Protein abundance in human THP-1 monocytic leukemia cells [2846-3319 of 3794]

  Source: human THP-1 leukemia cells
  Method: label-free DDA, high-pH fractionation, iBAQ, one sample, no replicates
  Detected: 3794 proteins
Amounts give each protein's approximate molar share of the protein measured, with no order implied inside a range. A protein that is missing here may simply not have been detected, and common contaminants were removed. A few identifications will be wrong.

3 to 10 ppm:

| symbol | protein name |
| --- | --- |
| AAK1 | AP2-associated protein kinase 1 |
| ACAD8 | Isobutyryl-CoA dehydrogenase, mitochondrial |
| ACSL4 | Long-chain-fatty-acid--CoA ligase 4 |
| ACSS1 | Acetyl-coenzyme A synthetase 2-like, mitochondrial |
| ACTR8 | Actin-related protein 8 |
| ADA | Adenosine deaminase |
| ADAP1 | Arf-GAP with dual PH domain-containing protein 1 |
| AEBP2 | Zinc finger protein AEBP2 |
| AGPS | Alkyldihydroxyacetonephosphate synthase, peroxisomal |
| AHNAK | Neuroblast differentiation-associated protein AHNAK |
| ANAPC2 | Anaphase-promoting complex subunit 2 |
| ANKZF1 | tRNA endonuclease ANKZF1 |
| ANLN | Anillin |
| AP4E1 | AP-4 complex subunit epsilon-1 |
| APPL1 | DCC-interacting protein 13-alpha |
| ARHGAP11A/ARHGAP11B | Rho GTPase-activating protein 11A |
| ARID3A | AT-rich interactive domain-containing protein 3A |
| ARMC8 | Armadillo repeat-containing protein 8 |
| ARRB1 | Beta-arrestin-1 |
| ASCC2 | Activating signal cointegrator 1 complex subunit 2 |
| ASMTL | Probable bifunctional dTTP/UTP pyrophosphatase/methyltransferase protein |
| ATF2 | Cyclic AMP-dependent transcription factor ATF-2 |
| BIRC6 | Dual E2 ubiquitin-conjugating enzyme/E3 ubiquitin-protein ligase BIRC6 |
| BLM | RecQ-like DNA helicase BLM |
| BOLA1 | BolA-like protein 1 |
| BPTF | Nucleosome-remodeling factor subunit BPTF |
| BZW1 | eIF5-mimic protein 2 |
| CACTIN | Splicing factor Cactin |
| CAMLG | Guided entry of tail-anchored proteins factor CAMLG |
| CARD11 | Caspase recruitment domain-containing protein 11 |
| CCDC85C | Coiled-coil domain-containing protein 85C |
| CD101 | Immunoglobulin superfamily member 2 |
| CDC5L | Cell division cycle 5-like protein |
| CDIN1 | CDAN1-interacting nuclease 1 |
| CDK5RAP1 | Mitochondrial tRNA methylthiotransferase CDK5RAP1 |
| CEP290 | Centrosomal protein of 290 kDa |
| CEP97 | Centrosomal protein of 97 kDa |
| CHD1 | Chromodomain-helicase-DNA-binding protein 1 |
| CHTF18 | Chromosome transmission fidelity protein 18 homolog |
| CIAO3 | Cytosolic iron-sulfur assembly component 3 |
| CIP2A | Protein CIP2A |
| CIT | Citron Rho-interacting kinase |
| CLCC1 | Chloride channel CLIC-like protein 1 |
| CLK3 | Dual specificity protein kinase CLK3 |
| CNPY3 | Protein canopy homolog 3 |
| COG7 | Conserved oligomeric Golgi complex subunit 7 |
| CRY2 | Cryptochrome-2 |
| CYB5R1 | NADH-cytochrome b5 reductase 1 |
| DCAF10 | DDB1- and CUL4-associated factor 10 |
| DDX54 | ATP-dependent RNA helicase DDX54 |
| DLGAP5 | Disks large-associated protein 5 |
| DPP9 | Dipeptidyl peptidase 9 |
| DROSHA | Ribonuclease 3 |
| DTNBP1 | Dysbindin |
| EEF1AKMT4/EEF1AKMT4-ECE2 | EEF1A lysine methyltransferase 4 |
| ELP4 | Elongator complex protein 4 |
| EPS15L1 | Epidermal growth factor receptor substrate 15-like 1 |
| ERAP1 | Endoplasmic reticulum aminopeptidase 1 |
| ERCC6 | DNA excision repair protein ERCC-6 |
| ERO1A | ERO1-like protein alpha |
| EXD2 | Exonuclease 3'-5' domain-containing protein 2 |
| EXOC3 | Exocyst complex component 3 |
| EXOC7 | Exocyst complex component 7 |
| FADS1 | Acyl-CoA (8-3)-desaturase |
| FBXO22 | F-box only protein 22 |
| FHL2 | Four and a half LIM domains protein 2 |
| FLAD1 | FAD synthase |
| FRYL | Protein furry homolog-like |
| FUBP3 | Far upstream element-binding protein 3 |
| GAN | Gigaxonin |
| GATA2/GATA5/GATA4/… | Endothelial transcription factor GATA-2 |
| GATD1 | Glutamine amidotransferase-like class 1 domain-containing protein 1 |
| GFI1B/GFI1 | Zinc finger protein Gfi-1b |
| GFM2 | Ribosome-releasing factor 2, mitochondrial |
| GK/GK3 | Glycerol kinase |
| GNE | Bifunctional UDP-N-acetylglucosamine 2-epimerase/N-acetylmannosamine kinase |
| GNPAT | Dihydroxyacetone phosphate acyltransferase |
| GOLGA2 | Golgin subfamily A member 2 |
| GOLIM4 | Golgi integral membrane protein 4 |
| GPAT4 | Glycerol-3-phosphate acyltransferase 4 |
| GPATCH1 | G patch domain-containing protein 1 |
| GPATCH4 | G patch domain-containing protein 4 |
| GSTCD | Glutathione S-transferase C-terminal domain-containing protein |
| GTF3C4 | General transcription factor 3C polypeptide 4 |
| HAGH | Hydroxyacylglutathione hydrolase, mitochondrial |
| HCLS1 | Hematopoietic lineage cell-specific protein |
| HDAC1 | Histone deacetylase 1 |
| HDAC3 | Histone deacetylase 3 |
| HEATR5B | HEAT repeat-containing protein 5B |
| HELLS | Lymphoid-specific helicase |
| HSDL2 | Hydroxysteroid dehydrogenase-like protein 2 |
| IFI16 | Gamma-interferon-inducible protein 16 |
| IFT81 | Intraflagellar transport protein 81 homolog |
| INTS3 | Integrator complex subunit 3 |
| INTS9 | Integrator complex subunit 9 |
| IPO11 | Importin-11 |
| IPO13 | Importin-13 |
| IRF2BP1 | Interferon regulatory factor 2-binding protein 1 |
| ITM2A | Integral membrane protein 2A |
| ITPK1 | Inositol-tetrakisphosphate 1-kinase |
| ITPR1 | Inositol 1,4,5-trisphosphate-gated calcium channel ITPR1 |
| JUP | Junction plakoglobin |
| KANK1 | KN motif and ankyrin repeat domain-containing protein 1 |
| KAT7 | Histone acetyltransferase KAT7 |
| KIF23 | Kinesin-like protein KIF23 |
| KNTC1 | Kinetochore-associated protein 1 |
| L3MBTL2 | Lethal(3)malignant brain tumor-like protein 2 |
| LIG1 | DNA ligase 1 |
| LPGAT1 | Acyl-CoA:lysophosphatidylglycerol acyltransferase 1 |
| LSS | Lanosterol synthase |
| MACF1 | Microtubule-actin cross-linking factor 1, isoforms 1/2/3/4/5 |
| MAN2B1 | Lysosomal alpha-mannosidase |
| MAP2K2 | Dual specificity mitogen-activated protein kinase kinase 2 |
| MAPK12 | Mitogen-activated protein kinase 12 |
| MBD2 | Methyl-CpG-binding domain protein 2 |
| MCM3AP | Germinal-center associated nuclear protein |
| MED12 | Mediator of RNA polymerase II transcription subunit 12 |
| MED16 | Mediator of RNA polymerase II transcription subunit 16 |
| MED26 | Mediator of RNA polymerase II transcription subunit 26 |
| METAP1 | Methionine aminopeptidase 1 |
| MICAL3 | [F-actin]-monooxygenase MICAL3 |
| MMS19 | MMS19 nucleotide excision repair protein homolog |
| MND1 | Meiotic nuclear division protein 1 homolog |
| MOGS | Mannosyl-oligosaccharide glucosidase |
| MPI | Mannose-6-phosphate isomerase |
| MTF2 | Metal-response element-binding transcription factor 2 |
| MTFR2 | Mitochondrial fission regulator 2 |
| MTNAP1 | Mitochondrial nucleoid-associated protein 1 |
| MTRR | Methionine synthase reductase |
| MUS81 | Structure-specific endonuclease subunit MUS81 |
| MYO18A | Unconventional myosin-XVIIIa |
| NAA35 | N-alpha-acetyltransferase 35, NatC auxiliary subunit |
| NAXD | ATP-dependent (S)-NAD(P)H-hydrate dehydratase |
| NEDD4 | E3 ubiquitin-protein ligase NEDD4 |
| NFATC3 | Nuclear factor of activated T-cells, cytoplasmic 3 |
| NFRKB | Nuclear factor related to kappa-B-binding protein |
| NFXL1 | NF-X1-type zinc finger protein NFXL1 |
| NIPBL | Nipped-B-like protein |
| NPAT | Protein NPAT |
| NSD3 | Histone-lysine N-methyltransferase NSD3 |
| NT5DC3 | 5'-nucleotidase domain-containing protein 3 |
| NUDT8 | Mitochondrial coenzyme A diphosphatase NUDT8 |
| NUFIP1 | FMR1-interacting protein NUFIP1 |
| NXF1 | Nuclear RNA export factor 1 |
| OAS3 | 2'-5'-oligoadenylate synthase 3 |
| OBSL1 | Obscurin-like protein 1 |
| ODF2 | Outer dense fiber protein 2 |
| OSBPL11 | Oxysterol-binding protein-related protein 11 |
| P3H1 | Prolyl 3-hydroxylase 1 |
| PAPOLG | Poly(A) polymerase gamma |
| PBRM1 | Protein polybromo-1 |
| PDE4DIP | Myomegalin |
| PEX1 | Peroxisomal ATPase PEX1 |
| PHACTR4 | Phosphatase and actin regulator 4 |
| PHIP | PH-interacting protein |
| PLCB3 | 1-phosphatidylinositol 4,5-bisphosphate phosphodiesterase beta-3 |
| POFUT1 | GDP-fucose protein O-fucosyltransferase 1 |
| PPID | Peptidyl-prolyl cis-trans isomerase D |
| PPM1H | Protein phosphatase 1H |
| PPP1R12A | Protein phosphatase 1 regulatory subunit 12A |
| PPP2R2D | Serine/threonine-protein phosphatase 2A 55 kDa regulatory subunit B delta isoform |
| PPTC7 | Protein phosphatase PTC7 homolog |
| PRKAB1 | 5'-AMP-activated protein kinase subunit beta-1 |
| PSME4 | Proteasome activator complex subunit 4 |
| PTGR3 | Prostaglandin reductase 3 |
| Q308M8 | Ran-binding protein 3 |
| QSER1 | Glutamine and serine-rich protein 1 |
| RAD54L | DNA repair and recombination protein RAD54-like |
| RCC1L | RCC1-like G exchanging factor-like protein |
| RECQL4 | ATP-dependent DNA helicase Q4 |
| RIMOC1 | RAB7A-interacting MON1-CCZ1 complex subunit 1 |
| RIPOR1 | Rho family-interacting cell polarization regulator 1 |
| RNF25 | E3 ubiquitin-protein ligase RNF25 |
| ROCK2 | Rho-associated protein kinase 2 |
| RRAGA/RRAGB | Ras-related GTP-binding protein A |
| RRAGC | Ras-related GTP-binding protein C |
| RUSF1 | RUS family member 1 |
| SALL2 | Sal-like protein 2 |
| SARAF | Store-operated calcium entry-associated regulatory factor |
| SART3 | Spliceosome associated factor 3, U4/U6 recycling protein |
| SASH3 | SAM and SH3 domain-containing protein 3 |
| SASS6 | Spindle assembly abnormal protein 6 homolog |
| SCAF8 | SR-related and CTD-associated factor 8 |
| SCAI | Protein SCAI |
| SGO1 | Shugoshin 1 |
| SIPA1 | Signal-induced proliferation-associated protein 1 |
| SLC12A7 | Solute carrier family 12 member 7 |
| SMARCC1 | SWI/SNF complex subunit SMARCC1 |
| SMC5 | Structural maintenance of chromosomes protein 5 |
| SMG7 | Nonsense-mediated mRNA decay factor SMG7 |
| SNAP47 | Synaptosomal-associated protein 47 |
| SNRPB2 | U2 small nuclear ribonucleoprotein B'' |
| SPTY2D1 | Protein SPT2 homolog |
| STAR | Steroidogenic acute regulatory protein, mitochondrial |
| STAT2 | Signal transducer and activator of transcription 2 |
| STBD1 | Starch-binding domain-containing protein 1 |
| STK3 | Serine/threonine-protein kinase 3 |
| STT3B | Dolichyl-diphosphooligosaccharide--protein glycosyltransferase subunit STT3B |
| STXBP3 | Syntaxin-binding protein 3 |
| STXBP5 | Syntaxin-binding protein 5 |
| SYNJ2 | Synaptojanin-2 |
| TAF2 | Transcription initiation factor TFIID subunit 2 |
| TANGO6 | Transport and Golgi organization protein 6 homolog |
| TAOK3 | Serine/threonine-protein kinase TAO3 |
| TASOR | Protein TASOR |
| TASOR2 | Protein TASOR 2 |
| TAX1BP1 | Tax1-binding protein 1 |
| TBC1D5 | TBC1 domain family member 5 |
| TBL1X/TBL1Y | F-box-like/WD repeat-containing protein TBL1X |
| TCF3 | Transcription factor E2-alpha |
| TCIRG1 | V-type proton ATPase 116 kDa subunit a 3 |
| TERF2IP | Telomeric repeat-binding factor 2-interacting protein 1 |
| THOC5 | THO complex subunit 5 |
| TJP2 | Tight junction protein 2 |
| TMED9 | Transmembrane emp24 domain-containing protein 9 |
| TMEM214 | Transmembrane protein 214 |
| TMX3 | Protein disulfide-isomerase TMX3 |
| TNKS1BP1 | 182 kDa tankyrase-1-binding protein |
| TOP1MT | DNA topoisomerase I, mitochondrial |
| TOR1A | Torsin-1A |
| TP53BP2 | Apoptosis-stimulating of p53 protein 2 |
| TRAPPC10 | Trafficking protein particle complex subunit 10 |
| TRAPPC8 | Trafficking protein particle complex subunit 8 |
| TRRAP | Transformation/transcription domain-associated protein |
| TSG101 | Tumor susceptibility gene 101 protein |
| TTC19 | Tetratricopeptide repeat protein 19, mitochondrial |
| TUBGCP4 | Gamma-tubulin complex component 4 |
| TUT7 | Terminal uridylyltransferase 7 |
| TXLNG | Gamma-taxilin |
| UBE2J1 | Ubiquitin-conjugating enzyme E2 J1 |
| UBR3 | E3 ubiquitin-protein ligase UBR3 |
| UNC80 | Protein unc-80 homolog |
| URB2 | Unhealthy ribosome biogenesis protein 2 homolog |
| USF2/USF1 | Upstream stimulatory factor 2 |
| USP25 | Ubiquitin carboxyl-terminal hydrolase 25 |
| USP36 | Ubiquitin carboxyl-terminal hydrolase 36 |
| USP9X | Ubiquitin carboxyl-terminal hydrolase 9X |
| VMA12 | Vacuolar ATPase assembly protein VMA12 |
| VPS36 | Vacuolar protein-sorting-associated protein 36 |
| VPS50 | Syndetin |
| WASHC4 | WASH complex subunit 4 |
| WASHC5 | WASH complex subunit 5 |
| WDR24 | GATOR2 complex protein WDR24 |
| WDR62 | WD repeat-containing protein 62 |
| WIPF1 | WAS/WASL-interacting protein family member 1 |
| WRN | Bifunctional 3'-5' exonuclease/ATP-dependent helicase WRN |
| ZBTB9 | Zinc finger and BTB domain-containing protein 9 |
| ZC3H7B | Zinc finger CCCH domain-containing protein 7B |
| ZFAND6 | AN1-type zinc finger protein 6 |
| ZFYVE16 | Zinc finger FYVE domain-containing protein 16 |
| ZNF316 | Zinc finger protein 316 |
| ZNF512 | Zinc finger protein 512 |
| ZNF638 | Zinc finger protein 638 |
| ZNF664 | Zinc finger protein 664 |

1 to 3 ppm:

| symbol | description |
| --- | --- |
| AAGAB | Alpha- and gamma-adaptin-binding protein p34 |
| ABHD10 | Palmitoyl-protein thioesterase ABHD10, mitochondrial |
| ADGRE5 | Adhesion G protein-coupled receptor E5 |
| AFF4 | AF4/FMR2 family member 4 |
| AHCTF1 | Protein ELYS |
| AKAP9 | A-kinase anchor protein 9 |
| AP4B1 | AP-4 complex subunit beta-1 |
| ARHGEF10 | Rho guanine nucleotide exchange factor 10 |
| ASCC3 | Activating signal cointegrator 1 complex subunit 3 |
| ATAD2 | ATPase family AAA domain-containing protein 2 |
| ATP2B1 | Plasma membrane calcium-transporting ATPase 1 |
| ATP2B4 | Plasma membrane calcium-transporting ATPase 4 |
| ATP6V0A2 | V-type proton ATPase 116 kDa subunit a 2 |
| BAP1 | Ubiquitin carboxyl-terminal hydrolase BAP1 |
| BAZ1A | Bromodomain adjacent to zinc finger domain protein 1A |
| BUB1 | Mitotic checkpoint serine/threonine-protein kinase BUB1 |
| C4orf33 | UPF0462 protein C4orf33 |
| C5orf34 | Uncharacterized protein C5orf34 |
| CABIN1 | Calcineurin-binding protein cabin-1 |
| CC2D1B | Coiled-coil and C2 domain-containing protein 1B |
| CCDC88B | Coiled-coil domain-containing protein 88B |
| CCDC97 | Coiled-coil domain-containing protein 97 |
| CCNL1 | Cyclin-L1 |
| CCPG1 | Cell cycle progression protein 1 |
| CECR2 | Chromatin remodeling regulator CECR2 |
| CEP192 | Centrosomal protein of 192 kDa |
| CHFR | E3 ubiquitin-protein ligase CHFR |
| CHMP1A | Charged multivesicular body protein 1A |
| CMAS | N-acylneuraminate cytidylyltransferase |
| CMTR1 | Cap-specific mRNA (nucleoside-2'-O-)-methyltransferase 1 |
| CNNM3 | Metal transporter CNNM3 |
| COQ9 | Ubiquinone biosynthesis protein COQ9, mitochondrial |
| CPD | Carboxypeptidase D |
| CRAT | Carnitine O-acetyltransferase |
| CTTN | Src substrate cortactin |
| CUL4B | Cullin-4B |
| DCAF12 | DDB1- and CUL4-associated factor 12 |
| DDHD1 | Phospholipase DDHD1 |
| DENND4B | DENN domain-containing protein 4B |
| DGKA | Diacylglycerol kinase alpha |
| DHFR | Dihydrofolate reductase |
| DHODH | Dihydroorotate dehydrogenase (quinone), mitochondrial |
| DHX34 | Probable ATP-dependent RNA helicase DHX34 |
| DHX40 | Probable ATP-dependent RNA helicase DHX40 |
| DHX57 | Putative ATP-dependent RNA helicase DHX57 |
| DLGAP4 | Disks large-associated protein 4 |
| DPH2 | 2-(3-amino-3-carboxypropyl)histidine synthase subunit 2 |
| DPP7 | Dipeptidyl peptidase 2 |
| DPY19L1 | Protein C-mannosyl-transferase DPY19L1 |
| DPYSL2 | Dihydropyrimidinase-related protein 2 |
| DST | Dystonin |
| DYRK1A | Dual specificity tyrosine-phosphorylation-regulated kinase 1A |
| DYSF | Dysferlin |
| EFR3A | Protein EFR3 homolog A |
| EHBP1 | EH domain-binding protein 1 |
| EHBP1L1 | EH domain-binding protein 1-like protein 1 |
| EHHADH | Peroxisomal bifunctional enzyme |
| ENOPH1 | Enolase-phosphatase E1 |
| ERBIN | Erbin |
| ERCC3 | General transcription and DNA repair factor IIH helicase/translocase subunit XPB |
| ERCC4 | DNA repair endonuclease XPF |
| ETV3 | ETS translocation variant 3 |
| EVL | Ena/VASP-like protein |
| FADS3 | Fatty acid desaturase 3 |
| FANCL | E3 ubiquitin-protein ligase FANCL |
| FECH | Ferrochelatase, mitochondrial |
| FIGNL1 | Fidgetin-like protein 1 |
| FKBP15 | FK506-binding protein 15 |
| FNDC3A | Fibronectin type-III domain-containing protein 3A |
| FOXP4 | Forkhead box protein P4 |
| GCLM | Glutamate--cysteine ligase regulatory subunit |
| GLYR1 | Cytokine-like nuclear factor N-PAC |
| GOLGA4 | Golgin subfamily A member 4 |
| GOLGB1 | Golgin subfamily B member 1 |
| GPATCH8 | G patch domain-containing protein 8 |
| GYS1 | Glycogen [starch] synthase, muscle |
| HDDC3 | Guanosine-3',5'-bis(diphosphate) 3'-pyrophosphohydrolase MESH1 |
| HLTF | Helicase-like transcription factor |
| HPS6 | BLOC-2 complex member HPS6 |
| IDH3B | Isocitrate dehydrogenase [NAD] subunit beta, mitochondrial |
| IKZF3 | Zinc finger protein Aiolos |
| ILK | Scaffold protein ILK |
| IMPACT | Protein IMPACT |
| INCENP | Inner centromere protein |
| INO80D | INO80 complex subunit D |
| INTS11 | Integrator complex subunit 11 |
| INTS4 | Integrator complex subunit 4 |
| KANSL1 | KAT8 regulatory NSL complex subunit 1 |
| KDM3A | Lysine-specific demethylase 3A |
| KIF14 | Kinesin-like protein KIF14 |
| KIF18B | Kinesin-like protein KIF18B |
| KIF21A | Kinesin-like protein KIF21A |
| KNL1 | Outer kinetochore KNL1 complex subunit KNL1 |
| L3MBTL3 | Lethal(3)malignant brain tumor-like protein 3 |
| LACTB2 | Endoribonuclease LACTB2 |
| LARP4 | La-related protein 4 |
| LCP2 | Lymphocyte cytosolic protein 2 |
| LEMD3 | Inner nuclear membrane protein Man1 |
| LIMD1 | LIM domain-containing protein 1 |
| LLGL1 | Lethal(2) giant larvae protein homolog 1 |
| LONP2 | Lon protease homolog 2, peroxisomal |
| LPIN1 | Phosphatidate phosphatase LPIN1 |
| LRCH1 | Leucine-rich repeat and calponin homology domain-containing protein 1 |
| LRCH3 | DISP complex protein LRCH3 |
| LRRFIP1 | Leucine-rich repeat flightless-interacting protein 1 |
| LRRFIP2 | Leucine-rich repeat flightless-interacting protein 2 |
| LRSAM1 | E3 ubiquitin-protein ligase LRSAM1 |
| MAML1 | Mastermind-like protein 1 |
| MAN1B1 | Endoplasmic reticulum mannosyl-oligosaccharide 1,2-alpha-mannosidase |
| MAP4K4 | Mitogen-activated protein kinase kinase kinase kinase 4 |
| MED14 | Mediator of RNA polymerase II transcription subunit 14 |
| MGA | MAX gene-associated protein |
| MIA2 | Melanoma inhibitory activity protein 2 |
| MIB1 | E3 ubiquitin-protein ligase MIB1 |
| MIS18BP1 | Mis18-binding protein 1 |
| MON2 | Protein MON2 homolog |
| MRPS30 | Large ribosomal subunit protein mL65 |
| MSH3 | DNA mismatch repair protein Msh3 |
| MSRB2 | Methionine-R-sulfoxide reductase B2, mitochondrial |
| MTM1 | Myotubularin |
| MTOR | Serine/threonine-protein kinase mTOR |
| MYO1C | Unconventional myosin-Ic |
| NAA16 | N-alpha-acetyltransferase 16, NatA auxiliary subunit |
| NCOA3 | Nuclear receptor coactivator 3 |
| NES | Nestin |
| NEURL4 | Neuralized-like protein 4 |
| NOL11 | Nucleolar protein 11 |
| NOL8 | Nucleolar protein 8 |
| NOP53 | Ribosome biogenesis protein NOP53 |
| NOP9 | Nucleolar protein 9 |
| NR2C2 | Nuclear receptor subfamily 2 group C member 2 |
| NUDT15 | Nucleotide triphosphate diphosphatase NUDT15 |
| ORC5 | Origin recognition complex subunit 5 |
| OSBPL6 | Oxysterol-binding protein-related protein 6 |
| P4HA2 | Prolyl 4-hydroxylase subunit alpha-2 |
| PCCA | Propionyl-CoA carboxylase alpha chain, mitochondrial |
| PCYT2 | Ethanolamine-phosphate cytidylyltransferase |
| PGM2L1 | Glucose 1,6-bisphosphate synthase |
| PIBF1 | Progesterone-induced-blocking factor 1 |
| PIGO | GPI ethanolamine phosphate transferase 3, catalytic subunit |
| PIK3C2A | Phosphatidylinositol 4-phosphate 3-kinase C2 domain-containing subunit alpha |
| PKP4 | Plakophilin-4 |
| PLAUR | Urokinase plasminogen activator surface receptor |
| PLOD2 | Procollagen-lysine,2-oxoglutarate 5-dioxygenase 2 |
| PLS3 | Plastin-3 |
| PLXNA1 | Plexin-A1 |
| POGLUT2 | Protein O-glucosyltransferase 2 |
| PRC1 | Protein regulator of cytokinesis 1 |
| PTK7 | Inactive tyrosine-protein kinase 7 |
| PTPN7 | Tyrosine-protein phosphatase non-receptor type 7 |
| PYGL | Glycogen phosphorylase, liver form |
| RAD51C | DNA repair protein RAD51 homolog 3 |
| RALGAPB | Ral GTPase-activating protein subunit beta |
| RANBP6 | Ran-binding protein 6 |
| RASA1 | Ras GTPase-activating protein 1 |
| RBM45 | RNA-binding protein 45 |
| RICTOR | Rapamycin-insensitive companion of mTOR |
| RINT1 | RAD50-interacting protein 1 |
| RNF213 | E3 ubiquitin-protein ligase RNF213 |
| ROCK1 | Rho-associated protein kinase 1 |
| RPS6KA4 | Ribosomal protein S6 kinase alpha-4 |
| RPUSD4 | Pseudouridylate synthase RPUSD4, mitochondrial |
| RREB1 | Ras-responsive element-binding protein 1 |
| RXRB/RXRA | Retinoic acid receptor RXR-beta |
| SCAP | Sterol regulatory element-binding protein cleavage-activating protein |
| SCLT1 | Sodium channel and clathrin linker 1 |
| SDSL | Serine dehydratase-like |
| SEC14L1 | SEC14-like protein 1 |
| SEC23IP | SEC23-interacting protein |
| SEL1L | Protein sel-1 homolog 1 |
| SHROOM1 | Protein Shroom1 |
| SIK3 | Serine/threonine-protein kinase SIK3 |
| SLC25A15 | Mitochondrial ornithine transporter 1 |
| SLC4A2 | Anion exchange protein 2 |
| SLMAP | Sarcolemmal membrane-associated protein |
| SNAPIN | SNARE-associated protein Snapin |
| SOS1 | Son of sevenless homolog 1 |
| SPAG9 | C-Jun-amino-terminal kinase-interacting protein 4 |
| SPECC1L | Cytospin-A |
| STK11IP | Serine/threonine-protein kinase 11-interacting protein |
| SUN1 | SUN domain-containing protein 1 |
| SWAP70 | Switch-associated protein 70 |
| SYMPK | Symplekin |
| TAF4 | Transcription initiation factor TFIID subunit 4 |
| TAF5L | TAF5-like RNA polymerase II p300/CBP-associated factor-associated factor 65 kDa subunit 5L |
| TARBP1 | tRNA (guanosine(18)-2'-O)-methyltransferase TARBP1 |
| TARS3 | Threonine--tRNA ligase 2, cytoplasmic |
| TFAP2B/TFAP2A | Transcription factor AP-2-beta |
| TIMELESS | Protein timeless homolog |
| TOR4A | Torsin-4A |
| TRIM24 | Transcription intermediary factor 1-alpha |
| TSC2 | Tuberin |
| TTC5 | Tetratricopeptide repeat protein 5 |
| TXNL1 | Thioredoxin-like protein 1 |
| UBE3A | Ubiquitin-protein ligase E3A |
| UBN1 | Ubinuclein-1 |
| UBN2 | Ubinuclein-2 |
| URGCP | Up-regulator of cell proliferation |
| USP11 | Ubiquitin carboxyl-terminal hydrolase 11 |
| USP16 | Ubiquitin carboxyl-terminal hydrolase 16 |
| USP3 | Ubiquitin carboxyl-terminal hydrolase 3 |
| USP38 | Ubiquitin carboxyl-terminal hydrolase 38 |
| USP5 | Ubiquitin carboxyl-terminal hydrolase 5 |
| UTRN | Utrophin |
| VPS18 | Vacuolar protein sorting-associated protein 18 homolog |
| VPS28 | Vacuolar protein sorting-associated protein 28 homolog |
| VPS35L | VPS35 endosomal protein-sorting factor-like |
| WDR41 | WD repeat-containing protein 41 |
| YEATS2 | YEATS domain-containing protein 2 |
| YLPM1 | YLP motif-containing protein 1 |
| YY1 | Transcriptional repressor protein YY1 |
| ZBTB7A | Zinc finger and BTB domain-containing protein 7A |
| ZDHHC5 | Palmitoyltransferase ZDHHC5 |
| ZEB2 | Zinc finger E-box-binding homeobox 2 |
| ZFPM1 | Zinc finger protein ZFPM1 |
| ZNF217 | Zinc finger protein 217 |
| ZNF274 | Neurotrophin receptor-interacting factor homolog |
| ZNF281 | Zinc finger protein 281 |
| ZNF384 | Zinc finger protein 384 |
| ZNF687 | Zinc finger protein 687 |